## Mus musculus Trap1 – Heat shock protein 75 kDa, mitochondrial (entries 1 to 258 of 516)

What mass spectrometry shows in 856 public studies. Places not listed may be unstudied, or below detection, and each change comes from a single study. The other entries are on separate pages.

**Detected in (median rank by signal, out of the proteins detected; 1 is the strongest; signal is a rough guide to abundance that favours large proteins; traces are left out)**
* neuroblastoma tumor  no. 23 of 8200 (2 studies, 21 to 25)
* BMA3.1A7 cells  no. 26 of 5500 (1 study)
* pancreatic cancer cells  no. 36 of 7100 (1 study)
* primary neurons  no. 44 of 9200 (1 study)
* cardiac outflow tract  no. 45 of 6200 (1 study)
* tenocytes  no. 54 of 6200 (1 study)
* J774A.1 cells  no. 53 of 5900 (1 study)
* IMG microglial cells  no. 76 of 7700 (2 studies, 64 to 88)
* adipose tissue  no. 86 of 6500 (1 study)
* paw skin  no. 94 of 6900 (2 studies, 37 to 150)
* N9 microglia  no. 99 of 6300 (1 study)
* posterior presomitic mesoderm  no. 130 of 7400 (1 study)
* primary myoblasts  no. 110 of 5000 (2 studies, 30 to 190)
* anterior presomitic mesoderm  no. 140 of 7500 (1 study)
* somites  no. 140 of 7500 (1 study)
* colon epithelium (Mus musculus with Citrobacter rodentium)  no. 130 of 6300 (1 study)
* blood myeloid cells  no. 150 of 6000 (1 study)
* CGR8 cells  no. 150 of 6000 (1 study)
* hepatoma cells  no. 190 of 8600 (1 study)
* Y1 cells  no. 130 of 3400 (1 study)
* NSC-34 cells  no. 180 of 6300 (1 study)
* intestinal epithelial cells  no. 200 of 7300 (1 study)
* gonadal white adipocytes  no. 210 of 7600 (1 study)
* femur  no. 190 of 6200 (1 study)
* forearm bone  no. 210 of 6400 (1 study)
* calvaria  no. 180 of 4600 (1 study)
* pelvis  no. 220 of 6100 (1 study)
* Hepa 1-6 cells  no. 200 of 4500 (1 study)
* brain interstitial fluid  no. 70 of 510 (1 study)
* activated CD4+ T cells  no. 220 of 4600 (2 studies, 190 to 260)
* Hoxb8-FL cells  no. 170 of 2600 (1 study)
* diaphragm  no. 260 of 6100 (1 study)
* LLC cells  no. 250 of 5500 (1 study)
* LM3 cells  no. 260 of 5800 (1 study)
* mIMCD-3 cells  no. 240 of 5100 (2 studies, 240 to 250)
* muscle satellite cells  no. 180 of 2700 (1 study)
* activated splenocytes  no. 250 of 5000 (1 study)
* astrocytes  no. 320 of 6800 (2 studies, 150 to 480)
* blood progenitor cells  no. 360 of 8300 (1 study)
* ovary  no. 330 of 6900 (2 studies, 120 to 540)
* hematopoietic progenitor cells  no. 330 of 6600 (1 study)
* MH22a cells  no. 340 of 6300 (1 study)
* colon epithelial cells  no. 300 of 4700 (5 studies, 170 to 610)
* lymph node T cells  no. 360 of 7000 (1 study)
* fibroblasts  no. 350 of 6400 (2 studies, 220 to 480)
* left ventricle  no. 300 of 4700 (6 studies, 170 to 440)
* gastruloids  no. 310 of 5000 (1 study)
* brown adipose tissue  no. 270 of 3800 (12 studies, middle half 230 to 340)
* sciatic nerve  no. 360 of 6400 (5 studies, 59 to 2200)
* Paneth cells  no. 320 of 4600 (1 study)
* fetal liver HSPCs  no. 290 of 3800 (1 study)
* gastric epithelial cells  no. 310 of 4400 (1 study)
* primary hepatocytes  no. 340 of 4900 (2 studies, 160 to 510)
* kidney  no. 340 of 4800 (28 studies, middle half 240 to 450)
* intestinal organoids  no. 330 of 4600 (3 studies, 260 to 400)
* C2C12 cells  no. 380 of 6100 (2 studies, 53 to 720)
* Neuro-2a cells  no. 360 of 5200 (4 studies, 22 to 450)
* dorsal root ganglion  no. 450 of 7900 (3 studies, 240 to 830)
* spermatogonia  no. 390 of 5900 (2 studies, 340 to 440)
* kidney medullary cells  no. 330 of 4200 (1 study)
* glomerulus  no. 340 of 4200 (5 studies, 170 to 2600)
* NIH-3T3 cells  no. 350 of 4600 (8 studies, middle half 330 to 470)
* NCU10K cells  no. 310 of 3600 (1 study)
* right ventricle  no. 370 of 4800 (4 studies, 200 to 440)
* CD8+ T cells  no. 440 of 6500 (15 studies, middle half 330 to 680)
* spinal cord neural stem cells  no. 400 of 5400 (1 study)
* hepatocytes  no. 330 of 3600 (6 studies, 260 to 1300)
* Paneth cells (Mus musculus with Salmonella enterica)  no. 380 of 4600 (1 study)
* reprogrammed hepatocytes  no. 350 of 3800 (1 study)
* Ba/F3 cells  no. 390 of 4900 (3 studies, 330 to 440)
* saliva  no. 300 of 2700 (1 study)
* B16-F10 cells  no. 490 of 7400 (1 study)
* spermatocytes  no. 480 of 7000 (1 study)
* left atrium  no. 420 of 5300 (2 studies, 410 to 420)
* kidney tubules  no. 460 of 6100 (2 studies, 430 to 480)
* heart left ventricle  no. 300 of 2500 (8 studies, middle half 250 to 330)
* embryonic stem cells  no. 410 of 4900 (26 studies, middle half 310 to 500)
* liver  no. 390 of 4400 (98 studies, middle half 270 to 550)
* activated B cells  no. 520 of 7800 (2 studies, 500 to 550)
* cortical neurons (Mus musculus with West Nile virus)  no. 420 of 4800 (1 study)
* cancer-associated fibroblasts  no. 440 of 5500 (1 study)
* TtT/GF cells  no. 270 of 2000 (1 study)
* osteoclasts  no. 360 of 3400 (1 study)
* intestinal crypt (Paneth cell-enriched)  no. 190 of 1000 (1 study)
* head  no. 460 of 5800 (1 study)
* AML12 cells  no. 390 of 4100 (3 studies, 170 to 820)
* right atrium  no. 460 of 5500 (2 studies, 450 to 470)
* spinal cord stem cell cultures  no. 440 of 4900 (1 study)
* thoracic aorta  no. 420 of 4400 (2 studies, 330 to 500)
* B16 cells  no. 480 of 5600 (1 study)
* cardiomyocytes  no. 260 of 1600 (4 studies, 81 to 290)
* heart  no. 380 of 3400 (37 studies, middle half 260 to 460)
* colon crypt stem cells  no. 260 of 1600 (1 study)
* lymph node fibroblastic reticular cells  no. 340 of 2800 (1 study)
* MEF cells  no. 480 of 5100 (1 study)
* small intestine epithelium  no. 440 of 4200 (2 studies, 320 to 560)
* colon absorptive progenitor cells  no. 280 of 1600 (1 study)
* mixed forebrain culture  no. 390 of 3300 (1 study)
* Th17 cells  no. 460 of 4600 (2 studies, 390 to 540)
* Th2 cells  no. 580 of 7200 (2 studies, 340 to 820)
* KP-1 cells  no. 410 of 3600 (1 study)
* proximal colon  no. 530 of 5900 (1 study)
* intestinal crypts  no. 420 of 3800 (2 studies, 110 to 740)
* RAW264.7 cells  no. 440 of 3800 (6 studies, 25 to 620)
* retinal progenitor cells  no. 490 of 4700 (1 study)
* distal colon  no. 560 of 6000 (1 study)
* preCFU-E bone marrow progenitors  no. 480 of 4400 (1 study)
* ileum  no. 450 of 3800 (2 studies, 410 to 490)
* soleus muscle  no. 430 of 3500 (8 studies, middle half 400 to 600)
* testis  no. 550 of 5500 (8 studies, middle half 460 to 820)
* spleen B cells  no. 580 of 5900 (2 studies, 210 to 950)
* T-cell blasts  no. 490 of 4100 (1 study)
* B cells  no. 590 of 6000 (3 studies, 550 to 990)
* forebrain  no. 670 of 7600 (1 study)
* rectus femoris muscle  no. 400 of 2700 (1 study)
* cytotoxic T cells  no. 620 of 6600 (5 studies, 450 to 750)
* colon enterocytes  no. 300 of 1500 (1 study)
* BV-2 cells  no. 610 of 6000 (5 studies, 340 to 940)
* muscle  no. 460 of 3500 (3 studies, 380 to 480)
* embryo head  no. 680 of 7400 (1 study)
* lung fibroblasts  no. 680 of 7100 (1 study)
* kidney (Mus musculus with Mouse kidney parvovirus)  no. 370 of 2100 (1 study)
* epididymal white adipose tissue  no. 560 of 4800 (5 studies, 160 to 790)
* colon (Mus musculus with Citrobacter rodentium)  no. 560 of 4700 (1 study)
* sperm  no. 530 of 4200 (3 studies, 500 to 670)
* CT26 cells  no. 380 of 2100 (1 study)
* thymus  no. 720 of 7800 (3 studies, 660 to 1200)
* pluripotent stem cells  no. 690 of 7000 (1 study)
* round spermatids  no. 650 of 6100 (2 studies, 410 to 880)
* AML cells  no. 620 of 5600 (1 study)
* heart infarct border zone  no. 450 of 2900 (1 study)
* KPK cells  no. 520 of 3700 (1 study)
* lineage-negative bone marrow cells  no. 550 of 4000 (1 study)
* kidney cortex  no. 360 of 1700 (2 studies, 300 to 420)
* bone marrow pro/pre-B cells  no. 580 of 4200 (1 study)
* quadriceps muscle  no. 500 of 3100 (3 studies, 390 to 1900)
* Purkinje cells  no. 460 of 2600 (1 study)
* CLU177 cells  no. 580 of 4100 (1 study)
* MIN6 cells  no. 670 of 5600 (2 studies, 590 to 760)
* RAW264.7 cells (Mus musculus with Streptococcus suis)  no. 480 of 2800 (1 study)
* rod photoreceptors  no. 290 of 1100 (1 study)
* mini-oocytes  no. 710 of 6000 (1 study)
* gonadal adipose tissue  no. 730 of 6400 (1 study)
* embryo  no. 670 of 5400 (2 studies, 480 to 870)
* subcutaneous adipose tissue  no. 740 of 6200 (2 studies, 600 to 880)
* small intestine  no. 730 of 6000 (2 studies, 650 to 800)
* GT1-7 cells  no. 580 of 3700 (1 study)
* leukemia stem cells  no. 740 of 6100 (2 studies, 130 to 1400)
* spleen  no. 760 of 6300 (12 studies, middle half 600 to 990)
* pancreas  no. 800 of 7000 (3 studies, 130 to 1600)
* subcutaneous white adipose tissue  no. 750 of 6100 (3 studies, 490 to 800)
* dentate gyrus  no. 600 of 3800 (2 studies, 74 to 1100)
* alveolar type 2 cells  no. 590 of 3700 (1 study)
* immortalized macrophages  no. 570 of 3400 (2 studies, 380 to 750)
* neural stem cells  no. 580 of 3600 (4 studies, 380 to 1600)
* cortical GFP-negative cells  no. 670 of 4700 (1 study)
* Hoxb8 progenitor cells  no. 680 of 4800 (1 study)
* bone marrow inflammatory monocytes  no. 810 of 6700 (1 study)
* blastocyst  no. 650 of 4300 (4 studies, 540 to 750)
* C2C12 myotubes  no. 610 of 3700 (4 studies, 31 to 1800)
* preMegE bone marrow progenitors  no. 650 of 4200 (1 study)
* podocytes  no. 750 of 5500 (2 studies, 620 to 880)
* lung tumor  no. 720 of 5000 (2 studies, 590 to 850)
* iKras PDAC cells  no. 740 of 5100 (1 study)
* alveolar macrophages  no. 650 of 4000 (1 study)
* tail tendon  no. 500 of 2300 (1 study)
* pancreatic epithelial cells  no. 760 of 5400 (1 study)
* hippocampal neurons  no. 910 of 7300 (2 studies, 480 to 1300)
* back skin  no. 640 of 3600 (1 study)
* Pfa1 cells  no. 690 of 4100 (1 study)
* lung adenocarcinoma cells  no. 800 of 5500 (1 study)
* glomeruli  no. 1100 of 9700 (1 study)
* spinal cord macrophages  no. 990 of 8400 (1 study)
* hepatocellular carcinoma tumor  no. 360 of 1100 (1 study)
* naive CD8+ T cells  no. 750 of 4700 (2 studies, 620 to 870)
* late 2-cell embryo  no. 790 of 5200 (2 studies, 760 to 820)
* skin fibroblasts  no. 800 of 5400 (1 study)
* bEnd.3 cells  no. 800 of 5300 (2 studies, 730 to 870)
* T cells  no. 780 of 5100 (4 studies, 210 to 940)
* bone marrow-derived macrophages  no. 660 of 3600 (13 studies, middle half 460 to 1000)
* late 1-cell embryo  no. 800 of 5200 (2 studies, 790 to 820)
* cortical astrocytes  no. 690 of 3900 (2 studies, 570 to 810)
* tendon  no. 610 of 3000 (2 studies, 360 to 850)
* lung tumor-derived cells  no. 480 of 1800 (1 study)
* cardiac endothelial cells  no. 520 of 2100 (1 study)
* preosteoclasts  no. 840 of 5600 (1 study)
* liver-recruited macrophages  no. 780 of 4600 (1 study)
* 3T3-L1 adipocytes  no. 620 of 3000 (1 study)
* type II pneumocytes  no. 460 of 1600 (1 study)
* induced regulatory T cells  no. 710 of 3800 (1 study)
* visceral adipose tissue  no. 920 of 6300 (2 studies, 630 to 1200)
* cortex  no. 860 of 5400 (2 studies, 320 to 1400)
* pulmonary artery smooth muscle cells  no. 550 of 2200 (1 study)
* CD4+ T cells  no. 910 of 6100 (9 studies, middle half 730 to 1200)
* blood plasma  no. 400 of 1100 (4 studies, 150 to 550)
* MutuDC cells  no. 950 of 6400 (1 study)
* colon  no. 680 of 3300 (12 studies, middle half 630 to 760)
* cultured hippocampal neurons  no. 790 of 4400 (1 study)
* kidney glomerulus  no. 1100 of 8800 (1 study)
* stomach  no. 1000 of 7700 (3 studies, 800 to 1500)
* embryonic fibroblasts  no. 830 of 4800 (26 studies, middle half 650 to 1000)
* gastrocnemius muscle  no. 660 of 3100 (6 studies, 250 to 1100)
* hematopoietic stem cells  no. 480 of 1500 (3 studies, 71 to 700)
* bone marrow monocytes  no. 790 of 4100 (1 study)
* pericytes  no. 870 of 5000 (1 study)
* jejunum  no. 840 of 4500 (4 studies, 660 to 2400)
* MII oocytes  no. 780 of 3800 (4 studies, 32 to 820)
* cecum  no. 820 of 4200 (1 study)
* thalamus  no. 1200 of 8800 (1 study)
* intestine  no. 1000 of 6000 (4 studies, 160 to 1900)
* bone marrow  no. 860 of 4400 (4 studies, 600 to 1400)
* pre-B cells  no. 720 of 3000 (2 studies, 350 to 1100)
* large intestine  no. 1100 of 7300 (1 study)
* colon secretory progenitor cells  no. 440 of 1100 (1 study)
* immortalized bone marrow-derived macrophages  no. 870 of 4400 (5 studies, 17 to 1900)
* cortical neurons  no. 920 of 4900 (9 studies, middle half 550 to 1400)
* skeletal muscle  no. 750 of 3300 (15 studies, middle half 440 to 940)
* naive CD4+ T cells  no. 780 of 3500 (4 studies, 610 to 1000)
* pancreatic cancer organoids  no. 950 of 5100 (1 study)
* back skin dermis  no. 580 of 1900 (1 study)
* LSK hematopoietic stem and progenitor cells  no. 520 of 1500 (1 study)
* cortical cultures  no. 880 of 4200 (1 study)
* calvarial osteoblasts  no. 950 of 4800 (1 study)
* aorta  no. 860 of 4000 (4 studies, 110 to 1200)
* ML-1 cells  no. 1100 of 7000 (1 study)
* activated T cells  no. 660 of 2300 (1 study)
* MPC3 cells  no. 700 of 2500 (1 study)
* brain endothelial cells  no. 910 of 4300 (5 studies, 350 to 1800)
* extensor digitorum longus muscle  no. 810 of 3400 (2 studies, 650 to 980)
* EpH4 cells  no. 590 of 1800 (1 study)
* γδT17 cells  no. 1100 of 6100 (1 study)
* spleen T cells  no. 810 of 3300 (1 study)
* submandibular gland  no. 880 of 3900 (1 study)
* intestinal villus  no. 450 of 1000 (1 study)
* full-grown oocytes  no. 800 of 3200 (2 studies)
* germinal vesicle oocytes  no. 870 of 3800 (2 studies, 850 to 890)
* small cell lung cancer cells  no. 1100 of 5700 (1 study)
* bone marrow-derived dendritic cells  no. 780 of 2900 (2 studies, 660 to 890)
* muscle-tendon junction  no. 850 of 3400 (1 study)
* ear dermis  no. 650 of 2000 (1 study)
* brain  no. 1000 of 4700 (42 studies, middle half 620 to 1500)
* splenic red pulp macrophages  no. 1200 of 6400 (1 study)
* macrophages  no. 1100 of 5500 (2 studies, 920 to 1300)
* bone marrow-derived dendritic cells (Mus musculus with Murine coronavirus)  no. 750 of 2600 (1 study)
* cortical cultures (Mus musculus with Human alphaherpesvirus 1)  no. 950 of 4100 (1 study)
* oocytes  no. 790 of 2800 (6 studies, 330 to 1400)
* muscle stem cells  no. 1100 of 5900 (2 studies, 740 to 1500)
* ventral tegmental area  no. 880 of 3200 (1 study)
* lung  no. 1200 of 5700 (19 studies, middle half 800 to 1800)
* mesangial cells  no. 930 of 3500 (1 study)
* skeletal muscle fibers  no. 640 of 1700 (2 studies, 380 to 910)
* mast cells  no. 1300 of 6600 (1 study)
* pancreatic islets  no. 1200 of 5900 (5 studies, 98 to 1800)
* tibialis anterior muscle  no. 730 of 2000 (3 studies, 560 to 880)
* morula  no. 820 of 2400 (4 studies, 19 to 1000)
* glomerular endothelial cells  no. 1100 of 4000 (1 study)
* natural killer cells  no. 1100 of 4600 (2 studies, 800 to 1500)
* striatum  no. 1300 of 5400 (8 studies, middle half 1200 to 1500)